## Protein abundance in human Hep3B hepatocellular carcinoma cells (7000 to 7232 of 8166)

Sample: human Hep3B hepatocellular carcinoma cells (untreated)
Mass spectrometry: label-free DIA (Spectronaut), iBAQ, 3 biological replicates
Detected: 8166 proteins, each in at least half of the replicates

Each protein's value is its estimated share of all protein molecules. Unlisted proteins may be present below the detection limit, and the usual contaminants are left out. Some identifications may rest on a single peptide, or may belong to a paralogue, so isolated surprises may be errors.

| gene name | protein name | amount (ppm) |
| --- | --- | --- |
| PPDPF | Pancreatic progenitor cell differentiation and proliferation factor | 0.79 |
| BRCA1 | Breast cancer type 1 susceptibility protein | 0.79 |
| ASB3 | Ankyrin repeat and SOCS box protein 3 | 0.78 |
| TBC1D30 | TBC1 domain family member 30 | 0.78 |
| PLEKHA2 | Pleckstrin homology domain-containing family A member 2 | 0.78 |
| AKTIP | AKT-interacting protein | 0.78 |
| ATN1 | Atrophin-1 | 0.78 |
| HERC2 | E3 ubiquitin-protein ligase HERC2 | 0.78 |
| CHCHD7 | Coiled-coil-helix-coiled-coil-helix domain-containing protein 7 | 0.78 |
| NHEJ1 | Non-homologous end-joining factor 1 | 0.78 |
| KLHL12 | Kelch-like protein 12 | 0.78 |
| SLC15A4 | Solute carrier family 15 member 4 | 0.77 |
| CBLC | E3 ubiquitin-protein ligase CBL-C | 0.77 |
| LHFPL2 | LHFPL tetraspan subfamily member 2 protein | 0.77 |
| YAF2 | YY1-associated factor 2 | 0.77 |
| IGSF3 | Immunoglobulin superfamily member 3 | 0.77 |
| TBX3 | T-box transcription factor TBX3 | 0.77 |
| RNF11 | RING finger protein 11 | 0.77 |
| ZFYVE1 | Zinc finger FYVE domain-containing protein 1 | 0.77 |
| RPAP2 | Putative RNA polymerase II subunit B1 CTD phosphatase RPAP2 | 0.77 |
| MLXIPL | Carbohydrate-responsive element-binding protein | 0.77 |
| SLC30A6 | Zinc transporter 6 | 0.76 |
| UBXN2A | UBX domain-containing protein 2A | 0.76 |
| SHANK2 | SH3 and multiple ankyrin repeat domains protein 2 | 0.76 |
| DACT2 | Dapper homolog 2 | 0.76 |
| COMMD7 | COMM domain-containing protein 7 | 0.76 |
| FLYWCH1 | FLYWCH-type zinc finger-containing protein 1 | 0.76 |
| KMT5C | Histone-lysine N-methyltransferase KMT5C | 0.76 |
| MFGE8 | Lactadherin | 0.76 |
| SERPINB11 | Serpin B11 | 0.75 |
| TMEM86B | Lysoplasmalogenase TMEM86B | 0.75 |
| C2orf69 | Mitochondrial protein C2orf69 | 0.75 |
| PLBD1 | Phospholipase B-like 1 | 0.75 |
| NME2P1 | Putative nucleoside diphosphate kinase | 0.74 |
| ZNFX1 | NFX1-type zinc finger-containing protein 1 | 0.74 |
| DGAT1 | Diacylglycerol O-acyltransferase 1 | 0.74 |
| PLAAT3 | Phospholipase A and acyltransferase 3 | 0.74 |
| KAT2A | Histone acetyltransferase KAT2A | 0.74 |
| MZT1 | Mitotic-spindle organizing protein 1 | 0.74 |
| MSH5 | MutS protein homolog 5 | 0.74 |
| CPM | Carboxypeptidase M | 0.74 |
| MT-ND5 | NADH-ubiquinone oxidoreductase chain 5 | 0.74 |
| PLXDC2 | Plexin domain-containing protein 2 | 0.74 |
| CYP1B1 | Cytochrome P450 1B1 | 0.74 |
| ANKRD39 | Ankyrin repeat domain-containing protein 39 | 0.74 |
| CDKN1B | Cyclin-dependent kinase inhibitor 1B | 0.74 |
| MOSPD1 | Motile sperm domain-containing protein 1 | 0.74 |
| SLC31A1 | High affinity copper uptake protein 1 | 0.74 |
| AP5B1 | AP-5 complex subunit beta-1 | 0.73 |
| PIEZO1 | Piezo-type mechanosensitive ion channel component 1 | 0.73 |
| PSD3 | PH and SEC7 domain-containing protein 3 | 0.73 |
| MINDY1 | Ubiquitin carboxyl-terminal hydrolase MINDY-1 | 0.73 |
| SLC39A6 | Zinc transporter ZIP6 | 0.73 |
| SMUG1 | Single-strand selective monofunctional uracil DNA glycosylase | 0.73 |
| DENND5A | DENN domain-containing protein 5A | 0.73 |
| ZBTB21 | Zinc finger and BTB domain-containing protein 21 | 0.73 |
| DMWD | Dystrophia myotonica WD repeat-containing protein | 0.73 |
| DUSP14 | Dual specificity protein phosphatase 14 | 0.73 |
| DROSHA | Ribonuclease 3 | 0.73 |
| ADAP1 | Arf-GAP with dual PH domain-containing protein 1 | 0.73 |
| DMD | Dystrophin | 0.73 |
| ANKRD16 | Ankyrin repeat domain-containing protein 16 | 0.73 |
| CAMK2B | Calcium/calmodulin-dependent protein kinase type II subunit beta | 0.73 |
| RILP | Rab-interacting lysosomal protein | 0.73 |
| ZDHHC6 | Palmitoyltransferase ZDHHC6 | 0.72 |
| WHR1 | Winged helix repair factor 1 | 0.72 |
| SLC20A2 | Sodium-dependent phosphate transporter 2 | 0.72 |
| MCM10 | Protein MCM10 homolog | 0.72 |
| CTCFL | Transcriptional repressor CTCFL | 0.72 |
| KANK4 | KN motif and ankyrin repeat domain-containing protein 4 | 0.72 |
| ARHGAP27 | Rho GTPase-activating protein 27 | 0.72 |
| LRRC8C | Volume-regulated anion channel subunit LRRC8C | 0.72 |
| NHS | Actin remodeling regulator NHS | 0.72 |
| ATP2B4 | Plasma membrane calcium-transporting ATPase 4 | 0.72 |
| GMIP | GEM-interacting protein | 0.72 |
| LRR1 | Leucine-rich repeat protein 1 | 0.72 |
| COL14A1 | Collagen alpha-1(XIV) chain | 0.72 |
| SGO2 | Shugoshin 2 | 0.71 |
| BOK | Bcl-2-related ovarian killer protein | 0.71 |
| SLX4IP | Protein SLX4IP | 0.71 |
| TTC33 | Tetratricopeptide repeat protein 33 | 0.71 |
| ELF2 | ETS-related transcription factor Elf-2 | 0.71 |
| CENPE | Centromere-associated protein E | 0.71 |
| COQ4 | Ubiquinone biosynthesis protein COQ4 homolog, mitochondrial | 0.71 |
| CENPN | Centromere protein N | 0.71 |
| CEP250 | Centrosome-associated protein CEP250 | 0.71 |
| MTSS1 | Protein MTSS 1 | 0.71 |
| GON4L | GON-4-like protein | 0.7 |
| CENPO | Centromere protein O | 0.7 |
| GARNL3 | GTPase-activating Rap/Ran-GAP domain-like protein 3 | 0.7 |
| ELAC1 | Zinc phosphodiesterase ELAC protein 1 | 0.7 |
| LRRC8D | Volume-regulated anion channel subunit LRRC8D | 0.7 |
| LAPTM4B | Lysosomal-associated transmembrane protein 4B | 0.7 |
| FGD6 | FYVE, RhoGEF and PH domain-containing protein 6 | 0.7 |
| ATAD3C | ATPase family AAA domain-containing protein 3C | 0.7 |
| FEM1B | Protein fem-1 homolog B | 0.7 |
| EPHB1 | Ephrin type-B receptor 1 | 0.7 |
| THAP12 | 52 kDa repressor of the inhibitor of the protein kinase | 0.7 |
| ABCA1 | Phospholipid-transporting ATPase ABCA1 | 0.7 |
| FER | Tyrosine-protein kinase Fer | 0.7 |
| NPRL3 | GATOR1 complex protein NPRL3 | 0.69 |
| ZFPM1 | Zinc finger protein ZFPM1 | 0.69 |
| NBR1 | Next to BRCA1 gene 1 protein | 0.69 |
| BRPF1 | Peregrin | 0.68 |
| SREBF2 | Sterol regulatory element-binding protein 2 | 0.68 |
| TTC14 | Tetratricopeptide repeat protein 14 | 0.68 |
| TANGO6 | Transport and Golgi organization protein 6 homolog | 0.68 |
| RAD54B | DNA repair and recombination protein RAD54B | 0.68 |
| TMEM51 | Transmembrane protein 51 | 0.68 |
| MDFIC | MyoD family inhibitor domain-containing protein | 0.68 |
| PDLIM3 | PDZ and LIM domain protein 3 | 0.68 |
| EFCAB14 | EF-hand calcium-binding domain-containing protein 14 | 0.68 |
| RAPGEF2 | Rap guanine nucleotide exchange factor 2 | 0.67 |
| CHD3 | Chromodomain-helicase-DNA-binding protein 3 | 0.67 |
| APEX2 | DNA-(apurinic or apyrimidinic site) endonuclease 2 | 0.67 |
| SALL4 | Sal-like protein 4 | 0.67 |
| DENND5B | DENN domain-containing protein 5B | 0.67 |
| MCM8 | DNA helicase MCM8 | 0.67 |
| SAMD4A | Protein Smaug homolog 1 | 0.67 |
| KLHDC2 | Kelch domain-containing protein 2 | 0.67 |
| ATAD5 | ATPase family AAA domain-containing protein 5 | 0.67 |
| GRTP1 | Growth hormone-regulated TBC protein 1 | 0.67 |
| RNF14 | E3 ubiquitin-protein ligase RNF14 | 0.67 |
| SASH1 | SAM and SH3 domain-containing protein 1 | 0.67 |
| TAP1 | Antigen peptide transporter 1 | 0.67 |
| TSPAN8 | Tetraspanin-8 | 0.66 |
| CDK14 | Cyclin-dependent kinase 14 | 0.66 |
| NFATC4 | Nuclear factor of activated T-cells, cytoplasmic 4 | 0.66 |
| TGFBR1 | TGF-beta receptor type-1 | 0.66 |
| MED9 | Mediator of RNA polymerase II transcription subunit 9 | 0.66 |
| BACH1 | Transcription regulator protein BACH1 | 0.66 |
| IFIH1 | Interferon-induced helicase C domain-containing protein 1 | 0.66 |
| FIG4 | Polyphosphoinositide phosphatase | 0.66 |
| NBEAL2 | Neurobeachin-like protein 2 | 0.66 |
| SLC27A1 | Long-chain fatty acid transport protein 1 | 0.65 |
| C6orf89 | Bombesin receptor-activated protein C6orf89 | 0.65 |
| MANEA | Glycoprotein endo-alpha-1,2-mannosidase | 0.65 |
| ABL1 | Tyrosine-protein kinase ABL1 | 0.65 |
| GALNS | N-acetylgalactosamine-6-sulfatase | 0.65 |
| EFEMP1 | EGF-containing fibulin-like extracellular matrix protein 1 | 0.65 |
| LAMTOR5 | Ragulator complex protein LAMTOR5 | 0.65 |
| MTRF1L | Peptide chain release factor 1-like, mitochondrial | 0.65 |
| ITGB1BP1 | Integrin beta-1-binding protein 1 | 0.65 |
| OFD1 | Centriole and centriolar satellite protein OFD1 | 0.65 |
| ULK1 | Serine/threonine-protein kinase ULK1 | 0.65 |
| ATP11C | Phospholipid-transporting ATPase IG | 0.64 |
| IL17RA | Interleukin-17 receptor A | 0.64 |
| DPYD | Dihydropyrimidine dehydrogenase [NADP(+)] | 0.64 |
| GPT | Alanine aminotransferase 1 | 0.64 |
| AMMECR1L | AMMECR1-like protein | 0.64 |
| RASSF2 | Ras association domain-containing protein 2 | 0.64 |
| DNMBP | Dynamin-binding protein | 0.63 |
| DNAJC14 | DnaJ homolog subfamily C member 14 | 0.63 |
| SGO1 | Shugoshin 1 | 0.63 |
| ATP8B1 | Phospholipid-transporting ATPase IC | 0.63 |
| DMXL2 | DmX-like protein 2 | 0.63 |
| CENPS | Centromere protein S | 0.63 |
| EPHA1 | Ephrin type-A receptor 1 | 0.63 |
| STK33 | Serine/threonine-protein kinase 33 | 0.63 |
| KLHDC3 | Kelch domain-containing protein 3 | 0.63 |
| S100PBP | S100P-binding protein | 0.62 |
| INPP5D | Phosphatidylinositol 3,4,5-trisphosphate 5-phosphatase 1 | 0.62 |
| INPP5A | Inositol polyphosphate-5-phosphatase A | 0.62 |
| RNPC3 | RNA-binding region-containing protein 3 | 0.62 |
| EIF2AK4 | eIF-2-alpha kinase GCN2 | 0.62 |
| CSNK1G2 | Casein kinase I isoform gamma-2 | 0.62 |
| NUS1 | Dehydrodolichyl diphosphate synthase complex subunit NUS1 | 0.62 |
| FUT11 | GDP-fucose protein O-fucosyltransferase 4 | 0.62 |
| FASTK | Fas-activated serine/threonine kinase | 0.62 |
| PIKFYVE | 1-phosphatidylinositol 3-phosphate 5-kinase | 0.62 |
| GRPEL2 | GrpE protein homolog 2, mitochondrial | 0.61 |
| RNF13 | E3 ubiquitin-protein ligase RNF13 | 0.61 |
| BRMS1L | Breast cancer metastasis-suppressor 1-like protein | 0.61 |
| TBC1D25 | TBC1 domain family member 25 | 0.61 |
| PRG4 | Proteoglycan 4 | 0.61 |
| COL6A5 | Collagen alpha-5(VI) chain | 0.61 |
| ARHGAP10 | Rho GTPase-activating protein 10 | 0.61 |
| ARSK | Arylsulfatase K | 0.61 |
| RASA2 | Ras GTPase-activating protein 2 | 0.61 |
| EXTL3 | Exostosin-like 3 | 0.61 |
| USP28 | Ubiquitin carboxyl-terminal hydrolase 28 | 0.61 |
| STK35 | Serine/threonine-protein kinase 35 | 0.61 |
| RNF187 | E3 ubiquitin-protein ligase RNF187 | 0.61 |
| EPC2 | Enhancer of polycomb homolog 2 | 0.61 |
| DIPK1A | Divergent protein kinase domain 1A | 0.61 |
| RBM41 | RNA-binding protein 41 | 0.6 |
| CDH12 | Cadherin-12 | 0.6 |
| JMJD1C | Probable JmjC domain-containing histone demethylation protein 2C | 0.6 |
| MOCS1 | Molybdenum cofactor biosynthesis protein 1 | 0.6 |
| HAL | Histidine ammonia-lyase | 0.6 |
| TSPYL4 | Testis-specific Y-encoded-like protein 4 | 0.6 |
| TMEM168 | Transmembrane protein 168 | 0.6 |
| UNC93B1 | Protein unc-93 homolog B1 | 0.59 |
| GPX3 | Glutathione peroxidase 3 | 0.59 |
| RNF216 | E3 ubiquitin-protein ligase RNF216 | 0.59 |
| CYREN | Cell cycle regulator of non-homologous end joining | 0.59 |
| PXK | PX domain-containing protein kinase-like protein | 0.59 |
| RNF141 | RING finger protein 141 | 0.59 |
| FADS3 | Fatty acid desaturase 3 | 0.59 |
| PFKFB4 | 6-phosphofructo-2-kinase/fructose-2,6-bisphosphatase 4 | 0.59 |
| TOPORS | E3 ubiquitin-protein ligase Topors | 0.59 |
| USP1 | Ubiquitin carboxyl-terminal hydrolase 1 | 0.59 |
| USP37 | Ubiquitin carboxyl-terminal hydrolase 37 | 0.59 |
| NECTIN3 | Nectin-3 | 0.59 |
| SMYD4 | Protein-lysine N-methyltransferase SMYD4 | 0.59 |
| STON2 | Stonin-2 | 0.59 |
| ZNF556 | Zinc finger protein 556 | 0.59 |
| TMEM62 | Transmembrane protein 62 | 0.59 |
| GLCE | D-glucuronyl C5-epimerase | 0.58 |
| C1orf159 | Uncharacterized protein C1orf159 | 0.58 |
| RFFL | E3 ubiquitin-protein ligase rififylin | 0.58 |
| ZNF280C | Zinc finger protein 280C | 0.58 |
| MT2A | Metallothionein-2 | 0.58 |
| CIAO3 | Cytosolic iron-sulfur assembly component 3 | 0.58 |
| SHC2 | SHC-transforming protein 2 | 0.58 |
| TICAM1 | TIR domain-containing adapter molecule 1 | 0.58 |
| AHDC1 | Transcription factor Gibbin | 0.58 |
| CPB2 | Carboxypeptidase B2 | 0.58 |
| PDE3A | cGMP-inhibited 3',5'-cyclic phosphodiesterase 3A | 0.57 |
| TRAPPC10 | Trafficking protein particle complex subunit 10 | 0.57 |
| FASTKD3 | FAST kinase domain-containing protein 3, mitochondrial | 0.57 |
| SPOP | Speckle-type POZ protein | 0.57 |
| PRELID3B | PRELI domain containing protein 3B | 0.57 |
| HOGA1 | 4-hydroxy-2-oxoglutarate aldolase, mitochondrial | 0.57 |
| PDK2 | [Pyruvate dehydrogenase (acetyl-transferring)] kinase isozyme 2, mitochondrial | 0.57 |
| SLC25A35 | Solute carrier family 25 member 35 | 0.57 |
| CABIN1 | Calcineurin-binding protein cabin-1 | 0.57 |
| CD99 | CD99 antigen | 0.57 |
| EME1 | Structure-specific endonuclease subunit EME1 | 0.56 |
| NEBL | Nebulette | 0.56 |
| PEX12 | Peroxisome assembly protein 12 | 0.56 |
| TRMT61B | tRNA (adenine(58)-N(1))-methyltransferase, mitochondrial | 0.56 |
| ANKRD50 | Ankyrin repeat domain-containing protein 50 | 0.56 |